**Mus musculus Brcc3 (Lys-63-specific deubiquitinase BRCC36)**

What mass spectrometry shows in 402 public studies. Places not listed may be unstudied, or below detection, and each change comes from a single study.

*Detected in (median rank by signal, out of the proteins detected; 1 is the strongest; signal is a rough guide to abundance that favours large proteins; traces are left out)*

spinal cord macrophages [no. 1200 of 8400 (1 study)]
γδT17 cells [no. 1200 of 6100 (1 study)]
mini-oocytes [no. 1300 of 6000 (1 study)]
GT1-7 cells [no. 1000 of 4200 (1 study)]
AML cells [no. 1600 of 5600 (1 study)]
activated B cells [no. 1900 of 7800 (2 studies, 1700 to 2000)]
IMG microglial cells [no. 1900 of 7700 (2 studies, 1500 to 2200)]
peritoneal macrophages [no. 1800 of 6800 (1 study)]
spleen T cells [no. 1300 of 3300 (1 study)]
kidney glomerulus [no. 2100 of 8800 (1 study)]
preosteoclasts [no. 1700 of 5600 (1 study)]
bone marrow-derived macrophages [no. 1700 of 6100 (9 studies, middle half 1700 to 2700)]
Hoxb8-derived macrophages [no. 1600 of 5100 (2 studies, 1300 to 1900)]
peritoneal mast cells [no. 1600 of 4700 (1 study)]
MutuDC cells [no. 1800 of 6400 (1 study)]
blood myeloid cells [no. 1800 of 6000 (1 study)]
blood progenitor cells [no. 2100 of 8300 (1 study)]
midbrain [no. 1700 of 5100 (1 study)]
naive CD4+ T cells [no. 1500 of 3800 (3 studies, 1100 to 1900)]
lens fiber cells [no. 1200 of 2300 (1 study)]
immortalized bone marrow-derived macrophages [no. 1800 of 5100 (3 studies, 1600 to 2100)]
peritoneal exudate cells [no. 1700 of 4700 (1 study)]
hepatoma cells [no. 2300 of 8600 (1 study)]
BMA3.1A7 cells [no. 1900 of 5500 (1 study)]
cultured microglia [no. 2200 of 7000 (1 study)]
marginal zone B cells [no. 1800 of 4900 (1 study)]
RAW264.7 cells (Mus musculus with Streptococcus suis) [no. 1400 of 2800 (1 study)]
splenic marginal zone B cells [no. 1800 of 4900 (1 study)]
small cell lung cancer cells [no. 2000 of 5700 (1 study)]
liver sinusoidal endothelial cells [no. 2100 of 6500 (1 study)]
BV-2 cells [no. 2400 of 8100 (1 study)]
microglia [no. 2000 of 6000 (9 studies, middle half 1700 to 2700)]
Ba/F3 cells [no. 1900 of 4900 (3 studies, 1500 to 2300)]
splenic red pulp macrophages [no. 2100 of 6400 (1 study)]
peripheral nerve [no. 1500 of 2900 (1 study)]
glomeruli [no. 2700 of 9700 (1 study)]
Th2 cells [no. 2300 of 7200 (2 studies, 1300 to 3300)]
bone marrow neutrophils [no. 1800 of 4200 (1 study)]
fetal liver HSPCs [no. 1600 of 3300 (1 study)]
cancer-associated fibroblasts [no. 2100 of 5500 (1 study)]
B cells [no. 2400 of 6800 (2 studies, 2100 to 2600)]
primary myoblasts [no. 2300 of 6000 (1 study)]
lung neutrophils [no. 1900 of 4200 (1 study)]
activated CD4+ T cells [no. 2000 of 4600 (2 studies, 1500 to 2400)]
reticulocytes [no. 1300 of 2000 (1 study)]
hematopoietic progenitor cells [no. 2400 of 6600 (1 study)]
cortico-hippocampal neurons [no. 1900 of 4000 (1 study)]
lung adenocarcinoma cells [no. 2300 of 5500 (1 study)]
quadriceps muscle [no. 2000 of 4200 (2 studies, 1800 to 2200)]
spermatogonia [no. 2600 of 7300 (1 study)]
gastrocnemius muscle [no. 2100 of 4700 (2 studies, 1600 to 2700)]
glomerular endothelial cells [no. 2000 of 4000 (1 study)]
bone marrow-derived dendritic cells [no. 1800 of 3200 (1 study)]
RAW264.7 cells [no. 2400 of 5300 (3 studies, 2200 to 2900)]
distal colon [no. 2500 of 6000 (1 study)]
bEnd.3 cells [no. 2400 of 5300 (2 studies, 2300 to 2500)]
thoracic aorta [no. 2900 of 7900 (1 study)]
spleen B cells [no. 2500 of 5900 (2 studies, 2400 to 2700)]
proximal colon [no. 2500 of 5900 (1 study)]
mIMCD-3 cells [no. 2400 of 5100 (2 studies, 1800 to 2900)]
full-grown oocytes [no. 2000 of 3800 (2 studies, 1900 to 2200)]
Hepa 1-6 cells [no. 2600 of 6100 (2 studies, 2400 to 2800)]
CD4+ T cells [no. 2800 of 7100 (7 studies, 960 to 4600)]
ileum [no. 2600 of 6100 (1 study)]
N9 microglia [no. 2700 of 6300 (1 study)]
bone marrow inflammatory monocytes [no. 2800 of 6700 (1 study)]
pancreas [no. 2900 of 7400 (2 studies, 2400 to 3500)]
NIH-3T3 cells [no. 2800 of 6800 (3 studies, 890 to 4400)]
posterior presomitic mesoderm [no. 2900 of 7400 (1 study)]
primary neurons [no. 3300 of 9200 (1 study)]
pancreatic islets [no. 2700 of 5900 (5 studies, 1700 to 3300)]
Hoxb8-derived neutrophils [no. 2200 of 3900 (1 study)]
embryonic fibroblasts [no. 2800 of 6500 (17 studies, middle half 2400 to 3200)]
kidney medullary cells [no. 2300 of 4200 (1 study)]
cortex [no. 2300 of 4200 (1 study)]
pancreatic cancer organoids [no. 2500 of 5100 (1 study)]
heart left ventricle [no. 2400 of 4700 (2 studies)]
bone marrow pro/pre-B cells [no. 2300 of 4200 (1 study)]
colon [no. 3200 of 8200 (4 studies, 2600 to 4600)]
Paneth cells (Mus musculus with Salmonella enterica) [no. 2400 of 4600 (1 study)]
Paneth cells [no. 2400 of 4600 (1 study)]
mesangial cells [no. 2100 of 3500 (1 study)]
spleen [no. 3000 of 7000 (10 studies, middle half 2100 to 3700)]
oocytes and preimplantation embryos [no. 1800 of 2600 (1 study)]
J774A.1 cells [no. 2800 of 5900 (1 study)]
alveolar macrophages [no. 2300 of 4000 (1 study)]
macrophages [no. 2700 of 5500 (2 studies, 2500 to 2800)]
CD8+ T cells [no. 3000 of 6800 (10 studies, middle half 2500 to 3400)]
Hoxb8 progenitor cells [no. 2500 of 4800 (1 study)]
MIN6 cells [no. 2700 of 5600 (2 studies, 1600 to 3800)]
bone marrow monocytes [no. 2300 of 4100 (1 study)]
natural killer cells [no. 2500 of 4600 (2 studies, 2100 to 2800)]
gonadal white adipocytes [no. 3200 of 7600 (1 study)]
liver [no. 2800 of 5700 (51 studies, middle half 2300 to 3400)]
somites [no. 3200 of 7500 (1 study)]
activated splenocytes [no. 2600 of 5000 (1 study)]
anterior presomitic mesoderm [no. 3200 of 7500 (1 study)]
thalamus [no. 3500 of 8800 (1 study)]
cerebral cortex [no. 3000 of 6700 (8 studies, middle half 2700 to 3500)]
glomerulus [no. 2400 of 4200 (1 study)]
podocytes [no. 2800 of 5500 (2 studies, 2000 to 3500)]
striatum [no. 2900 of 6100 (4 studies, 1700 to 4400)]
cytotoxic T cells [no. 3100 of 6600 (5 studies, 2300 to 3500)]
preMegE bone marrow progenitors [no. 2500 of 4200 (1 study)]
right ventricle [no. 2700 of 5100 (1 study)]
preCFU-E bone marrow progenitors [no. 2500 of 4400 (1 study)]
nucleus pulposus [no. 2500 of 4300 (1 study)]
AML12 cells [no. 2400 of 4100 (3 studies, 2100 to 3000)]
naive CD8+ T cells [no. 2600 of 4700 (2 studies, 1900 to 3400)]
retinal progenitor cells [no. 2600 of 4700 (1 study)]
visceral adipose tissue [no. 3600 of 8700 (1 study)]
skeletal muscle [no. 3100 of 6500 (3 studies, 2000 to 4400)]
left atrium [no. 2800 of 5300 (2 studies, 2700 to 3000)]
ML-1 cells [no. 3300 of 7000 (1 study)]
reprogrammed hepatocytes [no. 2400 of 3800 (1 study)]
hippocampus [no. 2800 of 5000 (21 studies, middle half 2400 to 3600)]
cortical neurons (Mus musculus with West Nile virus) [no. 2800 of 4800 (1 study)]
kidney [no. 3000 of 5800 (18 studies, middle half 2500 to 3400)]
subcutaneous adipose tissue [no. 3700 of 8700 (1 study)]
pericytes [no. 2800 of 5000 (1 study)]
neural stem cells [no. 3200 of 6500 (2 studies, 2700 to 3700)]
right atrium [no. 3000 of 5500 (2 studies, 2500 to 3400)]
spermatocytes [no. 3400 of 7000 (1 study)]
T cells [no. 3100 of 6100 (3 studies, 2500 to 4100)]
liver-recruited macrophages [no. 2800 of 4600 (1 study)]
calvarial osteoblasts [no. 2800 of 4800 (1 study)]
NCU10K cells [no. 2400 of 3600 (1 study)]
tenocytes [no. 3200 of 6200 (1 study)]
dorsal root ganglion [no. 3600 of 7900 (3 studies, 1300 to 4500)]
lung tumor [no. 2700 of 4400 (1 study)]
muscle stem cells [no. 3100 of 5800 (2 studies, 2700 to 3600)]
thymus [no. 3700 of 7800 (3 studies, 2000 to 4200)]
induced regulatory T cells [no. 2500 of 3800 (1 study)]
iKras PDAC cells [no. 3000 of 5100 (1 study)]
MH22a cells [no. 3300 of 6300 (1 study)]
NSC-34 cells [no. 3300 of 6300 (1 study)]
fibroblasts [no. 3300 of 6400 (2 studies, 2200 to 4500)]
large intestine [no. 3600 of 7300 (1 study)]
pancreatic epithelial cells [no. 3100 of 5400 (1 study)]
heart [no. 3200 of 5900 (7 studies, 2000 to 3800)]
lung [no. 3400 of 6500 (12 studies, middle half 2800 to 3800)]
colon epithelial cells [no. 3300 of 6200 (2 studies, 2600 to 4100)]
pancreatic cancer cells [no. 3600 of 7100 (1 study)]
embryo head [no. 3700 of 7400 (1 study)]
cortical cultures (Mus musculus with Human alphaherpesvirus 1) [no. 2700 of 4100 (1 study)]
immortalized macrophages [no. 3000 of 4900 (1 study)]
cortical astrocytes [no. 3500 of 6500 (1 study)]
brain [no. 3300 of 5900 (26 studies, middle half 2600 to 3800)]
cecum [no. 2800 of 4200 (1 study)]
nucleus accumbens [no. 3200 of 5400 (1 study)]
aorta [no. 2900 of 4600 (2 studies, 2800 to 3000)]
brown adipose tissue [no. 3300 of 5600 (6 studies, 1700 to 4000)]
head [no. 3300 of 5800 (1 study)]
embryonic cerebral cortex [no. 3400 of 6200 (2 studies, 2300 to 4500)]
colon (Mus musculus with Citrobacter rodentium) [no. 3000 of 4700 (1 study)]
cortical neurons [no. 3300 of 5800 (6 studies, 2700 to 5300)]
sciatic nerve [no. 3500 of 6400 (5 studies, 1500 to 4800)]
ovary [no. 3400 of 5900 (1 study)]
epididymal white adipose tissue [no. 3400 of 6200 (3 studies, 2900 to 4000)]
cardiac outflow tract [no. 3500 of 6200 (1 study)]
left ventricle [no. 3200 of 5100 (2 studies, 2600 to 3700)]
liver endothelial cells [no. 2800 of 4100 (1 study)]
small intestine [no. 3400 of 6000 (2 studies, 3300 to 3500)]
C2C12 myotubes [no. 3200 of 5300 (2 studies, 1700 to 4800)]
embryonic stem cells [no. 3400 of 5700 (14 studies, middle half 3000 to 4000)]
hippocampal neurons [no. 3800 of 7300 (2 studies, 3400 to 4300)]
diaphragm [no. 3500 of 6100 (1 study)]
subcutaneous white adipose tissue [no. 3800 of 7100 (2 studies, 3300 to 4300)]
cortical GFP-negative cells [no. 3100 of 4700 (1 study)]
stomach [no. 4100 of 7700 (3 studies, 3300 to 5200)]
C2C12 cells [no. 3600 of 6100 (2 studies, 3200 to 4000)]
late 2-cell embryo [no. 3400 of 5200 (2 studies, 3100 to 3600)]
gonadal adipose tissue [no. 3700 of 6400 (1 study)]
soleus muscle [no. 3300 of 5000 (3 studies, 1400 to 3500)]
gastruloids [no. 3300 of 5000 (1 study)]
hypothalamus [no. 3900 of 6600 (2 studies)]
lung fibroblasts [no. 4000 of 7100 (1 study)]
blastocyst [no. 3400 of 5100 (2 studies, 2900 to 3900)]
LM3 cells [no. 3600 of 5800 (1 study)]
cerebellum [no. 3900 of 6600 (5 studies, 3000 to 4300)]
lymph node T cells [no. 4100 of 7000 (1 study)]
B16 cells [no. 3700 of 5600 (1 study)]
embryo [no. 3800 of 5700 (1 study)]
intestinal epithelial cells [no. 4200 of 7300 (1 study)]
brain endothelial cells [no. 4000 of 6400 (2 studies, 3700 to 4300)]
neuroblastoma tumor [no. 4600 of 8200 (2 studies, 4400 to 4700)]
retina [no. 4100 of 6700 (4 studies, 3200 to 4300)]
intestine [no. 4600 of 8000 (1 study)]
hepatocytes [no. 4400 of 7100 (2 studies, 4100 to 4700)]
testis [no. 4800 of 8400 (3 studies, 4100 to 5100)]
forebrain [no. 4600 of 7600 (1 study)]
pluripotent stem cells [no. 4500 of 7000 (1 study)]
adipose tissue [no. 4300 of 6500 (1 study)]
prefrontal cortex [no. 4200 of 6200 (3 studies, 2900 to 4300)]
spinal cord stem cell cultures [no. 4700 of 7700 (1 study)]
colon epithelium (Mus musculus with Citrobacter rodentium) [no. 4300 of 6300 (1 study)]

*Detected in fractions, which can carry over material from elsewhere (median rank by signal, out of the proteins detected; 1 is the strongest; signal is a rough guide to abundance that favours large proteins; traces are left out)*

striatum synaptosomes, synaptosomes [no. 200 of 2500 (1 study)]
cortical neuron neurites, neurites [no. 710 of 4500 (1 study)]
embryonic stem cells, chromatin [no. 1200 of 7900 (1 study)]
lung, nuclear extract [no. 1300 of 7400 (1 study)]
cortical neuron soma, soma [no. 1200 of 5800 (1 study)]
brain microvessels, microvascular fragments [no. 1500 of 9100 (1 study)]
kidney, nuclear extract [no. 1600 of 7200 (1 study)]
liver, nuclear extract [no. 1600 of 6500 (1 study)]
bone marrow, cytoplasm [no. 1800 of 7300 (1 study)]
cerebral cortex, cytosol [no. 2400 of 8200 (1 study)]

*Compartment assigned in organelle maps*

cytoplasm [liver]

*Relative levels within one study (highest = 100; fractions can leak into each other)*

fractions of neural stem cells: cytosol 100, whole 56, nucleus 28

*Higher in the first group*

medium from Atg7 knockout adipocytes vs medium from wild type adipocytes, both on high-fat diet — medium conditioned for 24 h by gonadal white adipose tissue adipocytes from high-fat-diet-fed mice — 1.7-fold (n=4)
heterozygous Chchd10 mutant knock-in vs wild type — heart tissue of mice — 1.4-fold (n=4)
young plasma sEV injection vs PBS injection — kidney of 21-month-old male C57BL/6J mice — 1.4-fold (n=4)
HPRT1 DsiRNA lipid nanoparticles vs no lipid nanoparticles, wild type — liver of mice — 1.6-fold (n=3)
hepatocyte-specific Atg7 knockout vs control — cytoplasmic fraction of livers from 3-month-old C57BL/6 mice — 2.5-fold
hepatocyte Atg7 knockout with p62 S351A vs control — cytoplasmic fraction of livers from 3-month-old C57BL/6 mice — 2-fold
4F mini-oocytes (day 21) vs in vivo fully grown oocytes — oocyte-like cells (mini-oocytes) induced in culture from mouse embryonic stem cells vs fully grown oocytes collected from ovaries of mice — 2.4-fold (n=3)
14-week-old vs 4-week-old females — paw skin (dermis and epidermis) of C57BL/6J mice — 1.5-fold (n=4)

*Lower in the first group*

CRM12 C. rodentium-attached cells (6 dpi) vs uninfected — EpCAM+ colonic epithelial cells sorted from distal colon of C57BL/6 mice — 1.5-fold (n=3)
epiblast-like stem cells (72 h) vs 2iL ground state — mouse E14Tg2a embryonic stem cells — 1.9-fold (n=3)
2iL to serum/LIF for 1 day vs 2iL — mouse E14Tg2a embryonic stem cells — 1.6-fold (n=3)
2iL to serum/LIF for 3 days vs 2iL — mouse E14Tg2a embryonic stem cells — 1.9-fold (n=3)
2iL to serum/LIF for 7 days vs 2iL — mouse E14Tg2a embryonic stem cells — 1.6-fold (n=3)
8 weeks high-fat diet vs 8 weeks regular chow — epididymal visceral white adipose tissue of mice — quantified only in chow 8 wk (n=5)
valinomycin with oleic acid vs valinomycin alone — mouse NIH-3T3 fibroblasts — quantified only in Valinomycin (n=3)
postnatal day 5 vs day 2 — oocytes isolated from mouse ovaries — 1.9-fold (n=6)

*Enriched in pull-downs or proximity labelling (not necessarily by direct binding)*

R3 peptide pull-down vs A3 control peptide pull-down — pull-downs with biotinylated peptides from sciatic nerve axoplasm of mice — 12-fold (n=3)

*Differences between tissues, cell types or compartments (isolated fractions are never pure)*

GFP-positive vs reporter-negative cells — FACS-sorted cells from mouse embryonic stem cell-derived gastruloids — 1.8-fold higher (n=3)
RFP-positive vs reporter-negative cells — FACS-sorted cells from mouse embryonic stem cell-derived gastruloids — 1.6-fold higher (n=3)
Lgr5-high cells vs Lgr5-low cells — Mus musculus — 1.8-fold lower (n=12)
lung vs kidney — Mus musculus — quantified only in lung (n=3)
nucleus vs whole cell input — mouse neural stem cells — 2.1-fold lower (n=4)
nucleus vs cytosol — mouse neural stem cells — 3.6-fold lower (n=4)
thymus vs spleen — Mus musculus — 1.7-fold lower (n=3)